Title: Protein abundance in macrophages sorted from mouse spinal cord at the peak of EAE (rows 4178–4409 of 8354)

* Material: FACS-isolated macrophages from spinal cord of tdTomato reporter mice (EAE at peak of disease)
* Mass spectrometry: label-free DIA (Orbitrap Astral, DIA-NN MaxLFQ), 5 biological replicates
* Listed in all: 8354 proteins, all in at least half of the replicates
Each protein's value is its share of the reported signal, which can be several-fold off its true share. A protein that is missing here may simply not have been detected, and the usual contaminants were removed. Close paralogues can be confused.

rank,symbol,protein id,name,abundance (ppm)
4178,Vma21,Q78T54,Vacuolar ATPase assembly integral membrane protein Vma21,11
4179,Mib1,Q80SY4,E3 ubiquitin-protein ligase MIB1,11
4180,Tdp1,Q8BJ37,Tyrosyl-DNA phosphodiesterase 1,11
4181,Rab12,P35283,Ras-related protein Rab-12,11
4182,Gch1,Q05915,GTP cyclohydrolase 1,11
4183,Rtn4ip1,Q924D0,"NAD(P)H oxidoreductase RTN4IP1, mitochondrial",11
4184,Zyg11b,Q3UFS0,Protein zyg-11 homolog B,11
4185,Pacs2,Q3V3Q7,Phosphofurin acidic cluster sorting protein 2,11
4186,Sirpa,P97797,Tyrosine-protein phosphatase non-receptor type substrate 1,11
4187,Il2rg,P34902,Cytokine receptor common subunit gamma,11
4188,Dpy30,Q99LT0,Protein dpy-30 homolog,11
4189,Tmem175,Q9CXY1,Endosomal/lysosomal proton channel TMEM175,11
4190,Pcbd2,Q9CZL5,Pterin-4-alpha-carbinolamine dehydratase 2,11
4191,Commd3,Q63829,COMM domain-containing protein 3,10
4192,Exog,Q8C163,"Nuclease EXOG, mitochondrial",10
4193,Top2a,Q01320,DNA topoisomerase 2-alpha,10
4194,Zftraf1,P0DW87,Zinc finger TRAF-type-containing protein 1,10
4195,Mtmr12,Q80TA6,Myotubularin-related protein 12,10
4196,Mtatp8,P03930,ATP synthase F(0) complex subunit 8,10
4197,Pin1,Q9QUR7,Peptidyl-prolyl cis-trans isomerase NIMA-interacting 1,10
4198,Pwwp3a,Q6DID5,PWWP domain-containing DNA repair factor 3A,10
4199,Dpf2,Q61103,Zinc finger protein ubi-d4,10
4200,Sh2b1,Q91ZM2,SH2B adapter protein 1,10
4201,Pltp,P55065,Phospholipid transfer protein,10
4202,Nmnat3,Q99JR6,Nicotinamide/nicotinic acid mononucleotide adenylyltransferase 3,10
4203,P2ry14,Q9ESG6,P2Y purinoceptor 14,10
4204,Cog2,Q921L5,Conserved oligomeric Golgi complex subunit 2,10
4205,Atp9b,P98195,Probable phospholipid-transporting ATPase IIB,10
4206,Chkb,O55229,Choline/ethanolamine kinase,10
4207,Thbs1,P35441,Thrombospondin-1,10
4208,Heatr6,Q6P1G0,HEAT repeat-containing protein 6,10
4209,Setdb1,O88974,Histone-lysine N-methyltransferase SETDB1,10
4210,Imp3,Q921Y2,U3 small nucleolar ribonucleoprotein protein IMP3,10
4211,Pxn,Q8VI36,Paxillin,10
4212,Kat7,Q5SVQ0,Histone acetyltransferase KAT7,10
4213,Hcar2,Q9EP66,Hydroxycarboxylic acid receptor 2,10
4214,Nop14,Q8R3N1,Nucleolar protein 14,10
4215,Pfkfb4,Q6DTY7,"6-phosphofructo-2-kinase/fructose-2,6-bisphosphatase 4",10
4216,Ankle2,Q6P1H6,Ankyrin repeat and LEM domain-containing protein 2,10
4217,Mier1,Q5UAK0,Mesoderm induction early response protein 1,10
4218,Tgfbrap1,Q3UR70,Transforming growth factor-beta receptor-associated protein 1,10
4219,Cfl2,P45591,Cofilin-2,10
4220,Gnptab,Q69ZN6,N-acetylglucosamine-1-phosphotransferase subunits alpha/beta,10
4221,Saa1,P05366,Serum amyloid A-1 protein,10
4222,Ccdc88a,Q5SNZ0,Girdin,10
4223,Cds1,P98191,Phosphatidate cytidylyltransferase 1,10
4224,Scin,Q60604,Scinderin,10
4225,Galnt4,O08832,Polypeptide N-acetylgalactosaminyltransferase 4,10
4226,Tmem120a,Q8C1E7,Transmembrane protein 120A,10
4227,Cirbp,P60824,Cold-inducible RNA-binding protein,10
4228,Gpd1,P13707,"Glycerol-3-phosphate dehydrogenase [NAD(+)], cytoplasmic",10
4229,Znf385a,Q8VD12,Zinc finger protein 385A,10
4230,Ganc,Q8BVW0,Neutral alpha-glucosidase C,10
4231,Snip1,Q8BIZ6,Smad nuclear-interacting protein 1,10
4232,Plxnc1,Q9QZC2,Plexin-C1,10
4233,Ccs,Q9WU84,Copper chaperone for superoxide dismutase,10
4234,Ambra1,A2AH22,Activating molecule in BECN1-regulated autophagy protein 1,10
4235,Arid1b,E9Q4N7,AT-rich interactive domain-containing protein 1B,10
4236,Pih1d1,Q9CQJ2,PIH1 domain-containing protein 1,10
4237,Ccnt1,Q9QWV9,Cyclin-T1,10
4238,Pik3r5,Q5SW28,Phosphoinositide 3-kinase regulatory subunit 5,10
4239,Pdpr,Q7TSQ8,"Pyruvate dehydrogenase phosphatase regulatory subunit, mitochondrial",10
4240,Ctsk,P55097,Cathepsin K,10
4241,Borcs6,Q9D6W8,BLOC-1-related complex subunit 6,10
4242,Tmem106b,Q80X71,Transmembrane protein 106B,10
4243,Cul4a,Q3TCH7,Cullin-4A,10
4244,Taf3,Q5HZG4,Transcription initiation factor TFIID subunit 3,10
4245,Fam118b,Q8C569,Protein FAM118B,10
4246,Ap4s1,Q9WVL1,AP-4 complex subunit sigma-1,10
4247,Atp2b4,Q6Q477,Plasma membrane calcium-transporting ATPase 4,10
4248,Smcr8,Q3UMB5,Guanine nucleotide exchange protein SMCR8,10
4249,Dmap1,Q9JI44,DNA methyltransferase 1-associated protein 1,10
4250,Nsa2,Q9CR47,Ribosome biogenesis protein NSA2 homolog,10
4251,Znf622,Q91VY9,Cytoplasmic 60S subunit biogenesis factor ZNF622,10
4252,Tecpr1,Q80VP0,Tectonin beta-propeller repeat-containing protein 1,10
4253,Tpmt,O55060,Thiopurine S-methyltransferase,10
4254,Agap2,Q3UHD9,"Arf-GAP with GTPase, ANK repeat and PH domain-containing protein 2",10
4255,Nup62,Q63850,Nuclear pore glycoprotein p62,10
4256,Eif4ebp1,Q60876,Eukaryotic translation initiation factor 4E-binding protein 1,10
4257,Tubal3,Q3UX10,Tubulin alpha chain-like 3,10
4258,Polr1b,P70700,DNA-directed RNA polymerase I subunit RPA2,10
4259,Tpcn1,Q9EQJ0,Two pore calcium channel protein 1,9.9
4260,Fcsk,Q7TMC8,L-fucose kinase,9.9
4261,Tyw1,Q8BJM7,S-adenosyl-L-methionine-dependent tRNA 4-demethylwyosine synthase TYW1,9.9
4262,Slc43a2,Q8CGA3,Large neutral amino acids transporter small subunit 4,9.9
4263,Mapkap1,Q8BKH7,Target of rapamycin complex 2 subunit MAPKAP1,9.9
4264,Slain2,Q8CI08,SLAIN motif-containing protein 2,9.9
4265,Prkdc,P97313,DNA-dependent protein kinase catalytic subunit,9.9
4266,Ophn1,Q99J31,Oligophrenin-1,9.9
4267,Polr2d,Q9D7M8,DNA-directed RNA polymerase II subunit RPB4,9.9
4268,Acad10,Q8K370,Acyl-CoA dehydrogenase family member 10,9.8
4269,Slc7a11,Q9WTR6,Cystine/glutamate transporter,9.8
4270,Thoc7,Q7TMY4,THO complex subunit 7 homolog,9.8
4271,Igfbp3,P47878,Insulin-like growth factor-binding protein 3,9.8
4272,Sfr1,Q8BP27,Swi5-dependent recombination DNA repair protein 1 homolog,9.8
4273,Tubgcp3,P58854,Gamma-tubulin complex component 3,9.8
4274,Stub1,Q9WUD1,E3 ubiquitin-protein ligase CHIP,9.8
4275,Ccny,Q8BGU5,Cyclin-Y,9.8
4276,Dnajb14,Q149L6,DnaJ homolog subfamily B member 14,9.8
4277,Etv6,P97360,Transcription factor ETV6,9.8
4278,Tbc1d8,Q9Z1A9,TBC1 domain family member 8,9.8
4279,Wdfy3,Q6VNB8,WD repeat and FYVE domain-containing protein 3,9.7
4280,Zdhhc16,Q9ESG8,Palmitoyltransferase ZDHHC16,9.7
4281,Ints5,Q8CHT3,Integrator complex subunit 5,9.7
4282,Dnajc25,A2ALW5,DnaJ homolog subfamily C member 25,9.7
4283,Anapc4,Q91W96,Anaphase-promoting complex subunit 4,9.7
4284,Tjp2,Q9Z0U1,Tight junction protein 2,9.7
4285,Ddx31,Q6NZQ2,ATP-dependent DNA helicase DDX31,9.7
4286,Hpgds,Q9JHF7,Hematopoietic prostaglandin D synthase,9.7
4287,Vps8,Q0P5W1,Vacuolar protein sorting-associated protein 8 homolog,9.7
4288,Ppat,Q8CIH9,Amidophosphoribosyltransferase,9.7
4289,Gtf2h2,Q9JIB4,General transcription factor IIH subunit 2,9.7
4290,Prorp,Q8JZY4,Mitochondrial ribonuclease P catalytic subunit,9.7
4291,Saal1,Q9D2C2,Protein SAAL1,9.7
4292,Lactb2,Q99KR3,Endoribonuclease LACTB2,9.7
4293,Jak3,Q62137,Tyrosine-protein kinase JAK3,9.6
4294,Cxcl16,Q8BSU2,C-X-C motif chemokine 16,9.6
4295,Utp4,Q8R2N2,U3 small nucleolar RNA-associated protein 4 homolog,9.6
4296,Ccndbp1,Q3TVC7,Cyclin-D1-binding protein 1,9.6
4297,Mrps31,Q61733,Small ribosomal subunit protein mS31,9.6
4298,Lyar,Q08288,Cell growth-regulating nucleolar protein,9.6
4299,Dsp,E9Q557,Desmoplakin,9.6
4300,Wdr3,Q8BHB4,WD repeat-containing protein 3,9.6
4301,Rras2,P62071,Ras-related protein R-Ras2,9.6
4302,Cnbp,P53996,CCHC-type zinc finger nucleic acid binding protein,9.6
4303,Wdr24,Q8CFJ9,GATOR2 complex protein WDR24,9.6
4304,Sfxn2,Q925N2,Sideroflexin-2,9.6
4305,Carmil1,Q6EDY6,F-actin-uncapping protein LRRC16A,9.6
4306,Dhx57,Q6P5D3,Putative ATP-dependent RNA helicase DHX57,9.5
4307,Abhd11,Q8K4F5,sn-1-specific diacylglycerol lipase ABHD11,9.5
4308,Pus7,Q91VU7,Pseudouridylate synthase 7 homolog,9.5
4309,Tango2,P54797,Transport and Golgi organization 2 homolog,9.5
4310,Arid2,E9Q7E2,AT-rich interactive domain-containing protein 2,9.5
4311,Ehmt1,Q5DW34,Histone-lysine N-methyltransferase EHMT1,9.5
4312,Vars2,Q3U2A8,"Valine--tRNA ligase, mitochondrial",9.5
4313,Mdfic,Q8BX65,MyoD family inhibitor domain-containing protein,9.5
4314,Shprh,Q7TPQ3,E3 ubiquitin-protein ligase SHPRH,9.5
4315,Dctn6,Q9WUB4,Dynactin subunit 6,9.5
4316,Ercc3,P49135,General transcription and DNA repair factor IIH helicase/translocase subunit XPB,9.5
4317,Slc1a3,P56564,Excitatory amino acid transporter 1,9.5
4318,Pigb,Q9JJQ0,"GPI alpha-1,2-mannosyltransferase 3",9.5
4319,Exosc1,Q9DAA6,Exosome complex component CSL4,9.4
4320,Trmt1l,A2RSY6,tRNA (guanine(27)-N(2))-dimethyltransferase,9.4
4321,Fry,E9Q8I9,Protein furry homolog,9.4
4322,Gfer,P56213,FAD-linked sulfhydryl oxidase ALR,9.4
4323,Osbpl2,Q8BX94,Oxysterol-binding protein-related protein 2,9.4
4324,Bola1,Q9D8S9,BolA-like protein 1,9.4
4325,Rbmx,Q9WV02,"RNA-binding motif protein, X chromosome",9.4
4326,Alad,P10518,Delta-aminolevulinic acid dehydratase,9.4
4327,Ebna1bp2,Q9D903,Probable rRNA-processing protein EBP2,9.4
4328,Cd81,P35762,CD81 antigen,9.4
4329,Llph,Q9D945,Protein LLP homolog,9.4
4330,Nedd4l,Q8CFI0,E3 ubiquitin-protein ligase NEDD4-like,9.4
4331,Znf263,Q8CF60,Zinc finger protein 263,9.4
4332,Pfn2,Q9JJV2,Profilin-2,9.4
4333,Hps3,Q91VB4,BLOC-2 complex member HPS3,9.4
4334,Atp11c,Q9QZW0,Phospholipid-transporting ATPase 11C,9.4
4335,Stard9,Q80TF6,StAR-related lipid transfer protein 9,9.3
4336,Plxnd1,Q3UH93,Plexin-D1,9.3
4337,Prkch,P23298,Protein kinase C eta type,9.3
4338,Stambp,Q9CQ26,STAM-binding protein,9.3
4339,Rabif,Q91X96,Guanine nucleotide exchange factor MSS4,9.3
4340,Nme7,Q9QXL8,Nucleoside diphosphate kinase homolog 7,9.3
4341,Ormdl2,Q9CQZ0,ORM1-like protein 2,9.3
4342,Chd7,A2AJK6,Chromodomain-helicase-DNA-binding protein 7,9.3
4343,Apob,E9Q414,Apolipoprotein B-100,9.3
4344,Scfd2,Q8BTY8,Sec1 family domain-containing protein 2,9.3
4345,Trmu,Q9DAT5,Mitochondrial tRNA-specific 2-thiouridylase 1,9.3
4346,Med14,A2ABV5,Mediator of RNA polymerase II transcription subunit 14,9.2
4347,Pilra,Q2YFS3,Paired immunoglobulin-like type 2 receptor alpha,9.2
4348,Tmem192,Q9CXT7,Transmembrane protein 192,9.2
4349,Med24,Q99K74,Mediator of RNA polymerase II transcription subunit 24,9.2
4350,Kdelr1,Q99JH8,ER lumen protein-retaining receptor 1,9.2
4351,Slc9a7,Q8BLV3,Sodium/hydrogen exchanger 7,9.2
4352,Emg1,O35130,Ribosomal RNA small subunit methyltransferase NEP1,9.2
4353,Tmem126a,Q9D8Y1,Transmembrane protein 126A,9.2
4354,Yars2,Q8BYL4,"Tyrosine--tRNA ligase, mitochondrial",9.2
4355,Grk6,O70293,G protein-coupled receptor kinase 6,9.2
4356,Gfod1,Q3UHD2,Glucose-fructose oxidoreductase domain-containing protein 1,9.2
4357,Tnip1,Q9WUU8,TNFAIP3-interacting protein 1,9.1
4358,Avl9,Q80U56,Late secretory pathway protein AVL9 homolog,9.1
4359,Vav2,Q60992,Guanine nucleotide exchange factor VAV2,9.1
4360,Mmp9,P41245,Matrix metalloproteinase-9,9.1
4361,Irf2bp2,E9Q1P8,Interferon regulatory factor 2-binding protein 2,9.1
4362,Rps19bp1,Q8C6B9,Active regulator of SIRT1,9.1
4363,Ints10,Q8K2A7,Integrator complex subunit 10,9.1
4364,Gdap2,Q9DBL2,Ganglioside-induced differentiation-associated protein 2,9.1
4365,Dis3l,Q8C0S1,DIS3-like exonuclease 1,9.1
4366,Trim33,Q99PP7,E3 ubiquitin-protein ligase TRIM33,9.1
4367,Slfn9,B1ARD6,Schlafen family member 9,9.1
4368,Ubac2,Q8R1K1,Ubiquitin-associated domain-containing protein 2,9.1
4369,Katnb1,Q8BG40,Katanin p80 WD40 repeat-containing subunit B1,9.1
4370,Zng1,Q8VEH6,Zinc-regulated GTPase metalloprotein activator 1,9.1
4371,Gng2,P63213,Guanine nucleotide-binding protein G(I)/G(S)/G(O) subunit gamma-2,9.1
4372,Gan,Q8CA72,Gigaxonin,9.1
4373,Pecr,Q99MZ7,Peroxisomal trans-2-enoyl-CoA reductase,9
4374,Gnl2,Q99LH1,Nucleolar GTP-binding protein 2,9
4375,Utp20,Q5XG71,Small subunit processome component 20 homolog,9
4376,Hbs1l,Q69ZS7,HBS1-like protein,9
4377,Serf2,P84102,Small EDRK-rich factor 2,9
4378,Dlg1,Q811D0,Disks large homolog 1,9
4379,Gna14,P30677,Guanine nucleotide-binding protein subunit alpha-14,9
4380,Mrc1,Q61830,Macrophage mannose receptor 1,9
4381,Jmjd1c,Q69ZK6,Probable JmjC domain-containing histone demethylation protein 2C,9
4382,Mtmr4,Q91XS1,"Phosphatidylinositol-3,5-bisphosphate 3-phosphatase MTMR4",9
4383,Lars2,Q8VDC0,"Probable leucine--tRNA ligase, mitochondrial",9
4384,Csf2rb,P26955,Cytokine receptor common subunit beta,9
4385,Med17,Q8VCD5,Mediator of RNA polymerase II transcription subunit 17,9
4386,Klc2,O88448,Kinesin light chain 2,9
4387,Dhrs13,Q5SS80,Dehydrogenase/reductase SDR family member 13,8.9
4388,Nagpa,Q8BJ48,N-acetylglucosamine-1-phosphodiester alpha-N-acetylglucosaminidase,8.9
4389,Pls3,Q99K51,Plastin-3,8.9
4390,Map3k1,P53349,Mitogen-activated protein kinase kinase kinase 1,8.9
4391,Trim56,Q80VI1,E3 ubiquitin-protein ligase TRIM56,8.9
4392,Mecr,Q9DCS3,"Enoyl-[acyl-carrier-protein] reductase, mitochondrial",8.9
4393,Retreg2,Q6NS82,Reticulophagy regulator 2,8.9
4394,Serpinb6,Q60854,Serpin B6,8.9
4395,Wdr47,Q8CGF6,WD repeat-containing protein 47,8.9
4396,Jmjd6,Q9ERI5,Bifunctional arginine demethylase and lysyl-hydroxylase JMJD6,8.9
4397,Gramd4,Q8CB44,GRAM domain-containing protein 4,8.9
4398,Nup54,Q8BTS4,Nuclear pore complex protein Nup54,8.9
4399,Cetn2,Q9R1K9,Centrin-2,8.9
4400,Chn2,Q80XD1,Beta-chimaerin,8.9
4401,St3gal1,P54751,"CMP-N-acetylneuraminate-beta-galactosamide-alpha-2,3-sialyltransferase 1",8.9
4402,Gdpd1,Q9CRY7,Lysophospholipase D GDPD1,8.8
4403,Spin1,Q61142,Spindlin-1,8.8
4404,Herc2,Q4U2R1,E3 ubiquitin-protein ligase HERC2,8.8
4405,Washc3,Q9CR27,WASH complex subunit 3,8.8
4406,Ano10,Q8BH79,Anoctamin-10,8.8
4407,Vps4a,Q8VEJ9,Vacuolar protein sorting-associated protein 4A,8.8
4408,Smarcad1,Q04692,SWI/SNF-related matrix-associated actin-dependent regulator of chromatin subfamily A containing DEAD/H box 1,8.8
4409,Q9CYI0,Q9CYI0,Protein Njmu-R1,8.8